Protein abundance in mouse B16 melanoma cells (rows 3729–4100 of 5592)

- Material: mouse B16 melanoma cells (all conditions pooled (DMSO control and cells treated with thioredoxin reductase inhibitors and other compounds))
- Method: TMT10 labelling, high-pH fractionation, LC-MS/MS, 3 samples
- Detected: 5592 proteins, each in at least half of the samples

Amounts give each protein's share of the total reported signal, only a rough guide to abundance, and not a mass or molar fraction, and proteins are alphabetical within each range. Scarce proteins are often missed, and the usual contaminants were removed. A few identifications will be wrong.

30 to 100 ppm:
- Aasdhppt
- Aatf
- Abhd16a
- Acacb
- Acot1
- Acox3
- Adamts1
- Adprs
- Adss1
- Aftph
- Akt1s1
- Akt2
- Ap1g2
- Ap1s2
- Ap4b1
- Arhgef18
- Ark2n
- Arl6ip1
- Armcx2
- Arsg
- Atp13a2
- Atp2c1
- Atp5f1d
- Atp6ap2
- Atrn
- Bicd1
- Bles03
- Bltp3a
- Bpgm
- Bptf
- Braf
- Brap
- C2cd5
- Carnmt1
- Cbx4
- Cc2d1a
- Ccdc117
- Ccdc137
- Ccdc86
- Ccdc97
- Ccnd3
- Ccnk
- Ccnt1
- Cd2bp2
- Cd9
- Cdk2ap1
- Cdk9
- Cds2
- Cetn3
- Cfap418
- Chd3
- Chd8
- Chp1
- Chpf
- Cldnd1
- Cmc1
- Cnot7
- Cnpy4
- Coa5
- Coa6
- Cog8
- Commd1
- Commd2
- Commd5
- Cox15
- Cox7a2l
- Cox7c
- Cpd
- Cpsf4
- Crat
- Crtap
- Ctsc
- Cuta
- Cwc27
- Cyb5r2
- Cyhr1
- Dctn6
- Ddx10
- Dffa
- Dgcr8
- Dnajc15
- Dnm3
- Dok1
- Dpp8
- Eaf1
- Efr3a
- Ei24
- Eif2ak4
- Elovl1
- Elp5
- Enpep
- Epb41l5
- Epn2
- Evl
- Exd2
- Fads1
- Fam177a1
- Fbxo3
- Fbxw8
- Fech
- Fgd4
- Fkbp7
- Fn3krp
- Fndc3b
- Fra10ac1
- Gabarapl2
- Gfer
- Ggps1
- Glrx
- Gm15127
- Gnpat
- Golga7
- Gpr108
- Grsf1
- Gtf2a2
- Gtf3c5
- Gxylt2
- H3-5/H3-3a
- Hagh
- Hax1
- Hdac6
- Helz
- Hikeshi
- Hmg20a
- Hnrnph2
- Hsdl1
- Hspb1
- Inpp5k
- Ints11
- Isg15
- Iws1
- Katnb1
- Kcmf1
- Kctd5
- Kdm4a
- Kidins220
- Kif16b
- Kif1b
- Kifbp
- Klhl22
- Kmt2d
- Kpna3
- L2hgdh
- L3hypdh
- Lage3
- Lemd3
- Lgals8
- Llph
- Lman2l
- Lrrc8a
- Lrrk2
- Lsm12
- Lsm7
- Mafg
- Maob
- Map1lc3b
- Mapkapk5
- Marchf5
- Mars2
- Med12
- Med22
- Med4
- Med6
- Mgat1
- Mib1
- Micall1
- Micu1
- Mindy1
- Mkrn1
- Mmab
- Mmtag2
- Morf4l2
- Mrpl14
- Mrpl18
- Mrpl23
- Mrpl27
- Mrpl57
- Mrps11
- Mrps25
- Mtg1
- Mtnd5
- Naa20
- Nabp2
- Nbr1
- Ncapd3
- Ncapg2
- Ncoa7
- Ndufa3
- Ndufab1
- Ndufaf5
- Ndufb1
- Ndufb4
- Ndufb8
- Ndufc2
- Ndufs5
- Nelfa
- Nelfe
- Nf2
- Nfic
- Nfx1
- Nfyc
- Nop10
- Nop53
- Nubpl
- Nudt14
- Nup42
- Nxt1
- Odc1
- Odr4
- Orc4
- Otub2
- Otud4
- Oxnad1
- Pacs1
- Paip2
- Pank2
- Paox
- Pawr
- Pbk
- Pcbd2
- Pcnt
- Pde6d
- Pdzd8
- Pex13
- Pfdn4
- Pgs1
- Phc2
- Phf10
- Phf14
- Phkb
- Pigu
- Pik3c2a
- Pik3cb
- Pik3r1
- Pip4p1
- Pms1
- Pnpla8
- Pold2
- Pole4
- Polr1d
- Polr1e
- Polr1g
- Ppox
- Ppp1r14b
- Ppp1r9b
- Ppp3r1
- Prmt6
- Prps2
- Psmg4
- Pten
- Ptms
- Ptpn21
- Ptprs
- Pvr
- Pygl
- Q3TQI7 – Splicing factor C9orf78 homolog
- Q80X32 – UPF0461 protein C5orf24 homolog
- Q8C5K5 – Uncharacterized protein CXorf38 homolog
- Q9CRC3 – UPF0235 protein C15orf40 homolog
- R3hdm4
- Rab17
- Rab4a
- Rab8b
- Rabepk
- Rabl3
- Rad23a
- Rbm12b2
- Rbms2
- Rbmx
- Rbpms
- Rfk
- Rgs3
- Rhoc
- Riox1
- Rnf25
- Rpl22l1
- Rpp30
- Rps19bp1
- Rrp8
- Rsrc2
- Rtn4ip1
- S100b
- S2bpcox16
- Sdf2
- Sdhd
- Senp3
- Sephs2
- Septin10
- Sh3bp1
- Sil1
- Slc12a9
- Slc25a51
- Slc44a2
- Slc4a8
- Slc9a8
- Slx9
- Smap2
- Smyd2
- Snrnp27
- Snrpf
- Spast
- Sppl2a
- Stag1
- Stard5
- Sting1
- Stk25
- Stk38l
- Stom
- Stx16
- Stx6
- Sumf1
- Sun1
- Supt4h1b/Supt4h1a
- Surf1
- Surf2
- Taok3
- Tax1bp3
- Tbc1d4
- Tbc1d5
- Tbpl1
- Tdrd3
- Tead1
- Tfb1m
- Timmdc1
- Tle3
- Tmcc1
- Tmco1
- Tmed3
- Tmem168
- Tmem205
- Tmem41b
- Tmem9b
- Tmlhe
- Tns2
- Tp53rkb
- Trappc1
- Trappc2
- Trim2
- Trip4
- Tsc22d4
- Tspo
- Tsr2
- Tst
- Ttf2
- Tvp23b
- Txndc11
- Txnip
- Txnrd2
- Tyw5
- Ubap1
- Ube2g1
- Ube2g2
- Ube2s
- Uevld
- Ugcg
- Unc119b
- Uqcc3
- Vamp5
- Vma21
- Vps4a
- Vps8
- Wac
- Wdr35
- Wdr54
- Wdr90
- Zc2hc1a
- Zdhhc13
- Zgpat
- Zmat2
- Znf706
- Zswim8
- Zyg11b